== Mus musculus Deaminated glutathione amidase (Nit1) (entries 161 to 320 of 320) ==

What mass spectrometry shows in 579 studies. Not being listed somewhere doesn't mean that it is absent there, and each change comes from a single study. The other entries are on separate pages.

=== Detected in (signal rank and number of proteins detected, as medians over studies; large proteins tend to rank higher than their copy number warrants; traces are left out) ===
CD8+ T cells: no. 2900 of 6800 (10 studies, middle half 1800 to 3500)
preosteoclasts: no. 2700 of 5600 (1 study)
cortical astrocytes: no. 2900 of 6500 (1 study)
kidney medullary cells: no. 2300 of 4200 (1 study)
cortical neurons (Mus musculus with West Nile virus): no. 2500 of 4800 (1 study)
immortalized bone marrow-derived macrophages: no. 2400 of 4400 (5 studies, 1900 to 3200)
forebrain: no. 3200 of 7600 (1 study)
prefrontal cortex: no. 2700 of 5600 (4 studies, 2000 to 3300)
lymph node fibroblastic reticular cells: no. 1900 of 2800 (1 study)
bone marrow monocytes: no. 2400 of 4100 (1 study)
preMegE bone marrow progenitors: no. 2400 of 4200 (1 study)
NSC-34 cells: no. 3000 of 6300 (1 study)
neural retina: no. 3000 of 6200 (2 studies, 2500 to 3400)
macrophages: no. 2800 of 5500 (2 studies, 2300 to 3200)
marginal zone B cells: no. 2700 of 4900 (1 study)
dorsal root ganglion: no. 3400 of 7900 (3 studies, 2500 to 4200)
splenic marginal zone B cells: no. 2700 of 4900 (1 study)
frontal cortex: no. 2800 of 5400 (2 studies, 2700 to 2900)
CGR8 cells: no. 3000 of 6000 (1 study)
calvarial osteoblasts: no. 2700 of 4800 (1 study)
preCFU-E bone marrow progenitors: no. 2600 of 4400 (1 study)
blood progenitor cells: no. 3500 of 8300 (1 study)
N9 microglia: no. 3100 of 6300 (1 study)
neuroblastoma tumor: no. 3600 of 8200 (2 studies, 2400 to 4700)
small intestine epithelium: no. 2800 of 4900 (1 study)
LLC cells: no. 3000 of 5500 (1 study)
alveolar macrophages: no. 2600 of 4000 (1 study)
sciatic nerve: no. 3200 of 6400 (5 studies, 1600 to 4200)
peritoneal mast cells: no. 2800 of 4700 (1 study)
spermatocytes: no. 3400 of 7000 (1 study)
AML cells: no. 3100 of 5600 (1 study)
bEnd.3 cells: no. 3000 of 5300 (2 studies, 2800 to 3200)
blastocyst: no. 2700 of 4300 (2 studies, 2500 to 2900)
induced regulatory T cells: no. 2500 of 3800 (1 study)
dentate gyrus granule cell layer: no. 2500 of 3700 (1 study)
bone marrow neutrophils: no. 2700 of 4100 (2 studies, 2500 to 2800)
NIH-3T3 cells: no. 2800 of 4300 (1 study)
pancreatic cancer cells: no. 3600 of 7100 (1 study)
bone marrow: no. 3800 of 7600 (2 studies, 3300 to 4300)
spinal cord stem cell cultures: no. 3100 of 4900 (1 study)
cortical GFP-negative cells: no. 3000 of 4700 (1 study)
cytotoxic T cells: no. 3600 of 6800 (3 studies, 3400 to 3800)
lymph node T cells: no. 3700 of 7000 (1 study)
peritoneal exudate cells: no. 3100 of 4700 (1 study)
cultured hippocampal neurons: no. 3100 of 4400 (1 study)
embryo: no. 3500 of 5700 (1 study)
cortical neurons: no. 3600 of 6000 (5 studies, 1800 to 4200)
muscle stem cells: no. 3800 of 6900 (1 study)
paw skin: no. 3900 of 6900 (2 studies, 3900 to 4000)
Ba/F3 cells: no. 3400 of 5300 (2 studies, 3200 to 3700)
Neuro-2a cells: no. 4100 of 7200 (2 studies, 3300 to 5000)
fibroblasts: no. 4400 of 7900 (1 study)
RAW264.7 cells: no. 3600 of 5300 (3 studies, 2700 to 3600)
bone marrow inflammatory monocytes: no. 4000 of 6700 (1 study)
J774A.1 cells: no. 3800 of 5900 (1 study)
head: no. 3800 of 5800 (1 study)
LM3 cells: no. 3800 of 5800 (1 study)
Th2 cells: no. 4300 of 7200 (2 studies, 4200 to 4400)
embryonic fibroblasts: no. 4300 of 6900 (10 studies, middle half 3300 to 4500)
forearm bone: no. 4200 of 6400 (1 study)
MH22a cells: no. 4200 of 6300 (1 study)
ML-1 cells: no. 4500 of 7100 (1 study)
hippocampal graft (Homo sapiens with Mus musculus): no. 5000 of 7600 (1 study)

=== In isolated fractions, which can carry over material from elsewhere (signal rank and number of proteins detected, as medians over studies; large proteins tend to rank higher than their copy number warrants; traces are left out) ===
kidney, nuclear extract: no. 520 of 7200 (1 study)
liver, nuclear extract: no. 510 of 6500 (1 study)
liver, cytoplasm: no. 600 of 6600 (1 study)
kidney, mitochondria: no. 320 of 1600 (1 study)
kidney tubular epithelial cells, mitochondria: no. 350 of 1400 (1 study)
brown adipose tissue, mitochondria: no. 660 of 4300 (1 study)
liver, membranes: no. 680 of 3500 (1 study)
liver, mitochondria: no. 530 of 2000 (2 studies, 450 to 620)
heart, mitochondria: no. 680 of 3000 (1 study)
primary hepatocytes, culture medium: no. 670 of 2900 (1 study)
gonadal white adipocytes, culture medium: no. 1100 of 6900 (1 study)
cortical neuron neurites, neurites: no. 1200 of 4500 (1 study)
striatum, synaptosomes: no. 1700 of 7800 (1 study)
lung, nuclear extract: no. 1700 of 7400 (1 study)
heart, membranes: no. 1400 of 4900 (1 study)
bone marrow neutrophils, neutrophil extracellular traps: no. 1400 of 4600 (1 study)
hippocampus, cytosol: no. 1900 of 7800 (1 study)
cerebral cortex, cytosol: no. 2000 of 8200 (1 study)
brain microvessels, microvascular fragments: no. 2300 of 9100 (1 study)
cerebral cortex, synaptoneurosomes: no. 2300 of 8600 (1 study)
bone marrow, cytoplasm: no. 2200 of 8000 (1 study)
cerebral cortex, synaptosomes: no. 2300 of 8100 (1 study)
bone marrow, membranes: no. 2600 of 8900 (1 study)

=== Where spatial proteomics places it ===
mitochondrion: cortical neurons
cytoplasm: liver

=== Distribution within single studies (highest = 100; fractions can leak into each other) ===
kidney mitochondria 100, liver mitochondria 64, brown adipose tissue mitochondria 23, heart mitochondria 6
kidney 100, lung 18, spleen 13, thymus 12
kidney 100, liver 90, brain 29
kidney 100, heart 53, skeletal muscle 47, liver 44, down to bone marrow 10
fractions of neural stem cells: cytosol 100, whole 50, nucleus 12
fractions of 4T1 cells: motile vesicles 100, 2800 g pellet 68, large extracellular vesicles 51, blebbisomes 38, down to small extracellular vesicles 18

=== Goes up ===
trametinib plus nintedanib (3 days) vs untreated [secreted proteins in concentrated culture supernatant of mouse 9091 pancreatic cancer cells]: 2-fold (n=3)
trametinib plus nintedanib (7 days) vs untreated [secreted proteins in concentrated culture supernatant of mouse 9091 pancreatic cancer cells]: 1.9-fold (n=3)
rapamycin vs no rapamycin, both with anti-IgM + anti-CD40 + IL-4 [primary B cells from mouse lymph nodes, activated in culture]: 1.7-fold (n=3)
4 weeks vs 1 week of age [brain of C57BL/6J mice]: 1.6-fold (n=9)
Clpp knockout vs control, both with non-targeting siRNA [immortalized mouse embryonic fibroblasts]: quantified only in CLPP KO (n=3)
Lonp1 siRNA knockdown (48 h) vs non-targeting siRNA [immortalized mouse embryonic fibroblasts]: quantified only in LONP1 KD (n=3)
Clpp knockout plus Lonp1 knockdown vs control [immortalized mouse embryonic fibroblasts]: quantified only in CLPP KO + LONP1 KD (n=3)
serum/LIF steady state vs 2iL ground state [mouse E14Tg2a embryonic stem cells]: 1.7-fold (n=3)
2iL to serum/LIF for 7 days vs 2iL [mouse E14Tg2a embryonic stem cells]: 1.6-fold (n=3)
Ssbp1 knockout vs control [ultrapure mitochondria isolated from hearts of 17-week-old mice]: 1.4-fold (n=5)
LPS (6 h) vs untreated [immortalized mouse macrophages (wild type)]: 2.1-fold (n=3)
LPS (24 h) vs untreated [immortalized mouse macrophages (wild type)]: 2.2-fold (n=3)
LPS (6 h) vs untreated, in MARCKS knockout cells [immortalized mouse macrophages with CRISPR MARCKS knockout]: 2-fold (n=3)
LPS (24 h) vs untreated, in MARCKS knockout cells [immortalized mouse macrophages with CRISPR MARCKS knockout]: 1.9-fold (n=3)
differentiated enterocyte-like state (Wnt inhibition with IWP-2) vs crypt-like state (Wnt stimulation with CHIR99021) [mini-gut organoids grown from mouse Lgr5+ intestinal stem cells in Matrigel]: 2.2-fold (n=3)
differentiated (Wnt inhibition, IWP-2) vs crypt-like (Wnt stimulation, CHIR99021) [mini-gut organoids grown in Matrigel from mouse Lgr5+ intestinal stem cells]: 2.2-fold (n=3)
4 weeks vs 1 week of age [kidney of C57BL/6J mice]: 3-fold (n=10)
NPLC0393 vs no NPLC0393, both with CCl4 [liver of male C57BL/6 mice]: 1.3-fold (n=3)
NRF1 knockout vs control [liver of adult C57BL/6 mice]: 1.8-fold (n=12)
Ndufs4 knockout vs non-targeting control [allograft tumors of mouse melanoma cells grown in C57BL/6 mice]: 1.5-fold (n=4)

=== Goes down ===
activated vs naive [primary B cells from mouse lymph nodes]: 3.5-fold (n=3)
LPS and IL-4 (24 h) vs naive [CD19+ B cells sorted from lymph nodes of adult C57BL/6 mice]: 1.7-fold (n=3)
anti-CD40 + IL-4 (40 h) vs naive [B cells purified from lymph nodes of adult C57BL/6 mice]: 2.1-fold (n=3)
anti-IgM (40 h) vs naive [B cells purified from lymph nodes of adult C57BL/6 mice]: 1.5-fold (n=3)
anti-IgM + anti-CD40 (40 h) vs naive [B cells purified from lymph nodes of adult C57BL/6 mice]: 1.9-fold (n=3)
anti-IgM + anti-CD40 + IL-4 (40 h) vs naive [B cells purified from lymph nodes of adult C57BL/6 mice]: 1.7-fold (n=3)
anti-IgM + IL-4 (40 h) vs naive [B cells purified from lymph nodes of adult C57BL/6 mice]: 1.7-fold (n=3)
leukemia with heterozygous mutant IL7R vs control pro/pre-B cells [sorted CD45-intermediate B220-intermediate IgM-negative pro- and pre-B cell precursors from bone marrow of mice]: 1.9-fold (n=3)
leukemia with homozygous mutant IL7R vs control pro/pre-B cells [sorted CD45-intermediate B220-intermediate IgM-negative pro- and pre-B cell precursors from bone marrow of mice]: 1.6-fold (n=3)
CD3/CD28 stimulation for 48 h vs not stimulated, Foxk1 knockout [CD8+ T cells from wild-type mice]: 1.9-fold (n=4)
wild-type C. rodentium-attached cells (6 dpi) vs uninfected [EpCAM+ colonic epithelial cells sorted from distal colon of C57BL/6 mice]: 1.6-fold (n=3)
CRM12 C. rodentium-attached cells (6 dpi) vs uninfected [EpCAM+ colonic epithelial cells sorted from distal colon of C57BL/6 mice]: 1.5-fold (n=3)
CYLD-deficient vs wild-type, day 4 of reprogramming [mouse embryonic fibroblasts and early iPSC colonies during reprogramming with Yamanaka factors]: 1.5-fold (n=3)
2i + LIF medium vs serum + LIF medium [46C mouse embryonic stem cells]: 5-fold (n=2)
4 weeks high-fat diet then 4 weeks chow vs 8 weeks regular chow [epididymal visceral white adipose tissue of mice]: quantified only in chow 8 wk (n=5)
48 h vs 0 h [mouse embryonic stem cell-derived gastruloids]: 1.6-fold (n=3)
Pam3CSK4 priming then transfected Kdo2-lipid A vs untreated [immortalized bone-marrow-derived macrophages from mice]: 1.6-fold (n=3)
wild-type Citrobacter rodentium infection vs uninfected [intestinal epithelial cells isolated from the colon of mice]: 1.7-fold (n=2)
unilateral ureteral obstruction vs sham operation [kidney of adult mice]: 7.1-fold (n=5)
CCl4 vs olive oil control [liver of male C57BL/6 mice]: 1.4-fold (n=3)
MYC-driven hepatocellular carcinoma (MYC on) vs normal liver (MYC off) [liver of LAP-tTA/tetO-MYC mice]: 2.4-fold (n=9)
hepatocyte Tsc1 knockout with RagA GTP vs wild type [livers of adult female mice after 24 h fasting]: 1.3-fold (n=4)
low arginine vs normal arginine medium, both with DMSO [mouse MBEC4 brain microvascular endothelial cells]: 1.6-fold (n=3)
osmotic stress (sucrose 450 mosm/L, 24 h) vs control medium, both mock transfected [mouse embryonic fibroblast (MEF) cells]: 3.1-fold (n=5)
osmotic stress (sucrose 450 mosm/L, 24 h) vs control medium, both Bpgm knockdown [mouse embryonic fibroblast (MEF) cells]: 2.8-fold (n=5)
24 h activation with anti-CD3/CD28 vs resting, young mice [naive CD4+ T cells purified from spleens of mice]: 1.7-fold (n=3)
postnatal day 5 vs day 2 [oocytes isolated from mouse ovaries]: 5.2-fold (n=6)
Mov10l1 conditional knockout vs littermate control [testes of adult mice]: 1.6-fold (n=5)
high-fat diet vs control diet [visceral white adipose tissue of adult male C57BL/6 mice]: 1.6-fold (n=6)

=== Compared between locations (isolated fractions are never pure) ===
MoVes vs small EVs [extracellular vesicles from mouse 4T1 breast cancer cells]: 6.2-fold higher (n=3)
MoVes vs large EVs [extracellular vesicles from mouse 4T1 breast cancer cells]: 1.7-fold higher (n=3)
isolated brain endothelial cells vs full brain tissue [Mus musculus]: 2.1-fold lower (n=4)
dorsal spinal cord vs dorsal root ganglia [Mus musculus]: 1.5-fold higher (n=6)
heart vs brown adipose tissue [Mus musculus mitochondria]: 3.4-fold lower (n=5)
kidney vs liver [Mus musculus mitochondria]: 1.6-fold higher (n=5)
kidney vs brain [Mus musculus]: 1.9-fold higher (n=2)
kidney vs brain [Mus musculus]: 3.4-fold higher (n=2)
liver vs heart [Mus musculus mitochondria]: 11-fold higher (n=5)
liver vs brain [Mus musculus]: 2.1-fold higher (n=2)
liver vs brain [Mus musculus]: 3.1-fold higher (n=2)
lung vs kidney [Mus musculus]: 6.3-fold lower (n=3)
lung vs liver, ZT7 [Mus musculus nuclear extract]: 4.3-fold lower (n=3)
lung vs liver, ZT10 [Mus musculus nuclear extract]: 8.9-fold lower (n=3)
nucleus vs whole cell input [mouse neural stem cells]: 4.1-fold lower (n=4)
nucleus vs cytosol [mouse neural stem cells]: 8.3-fold lower (n=4)
podocytes vs endothelial cells [Mus musculus]: 2.2-fold higher (n=5)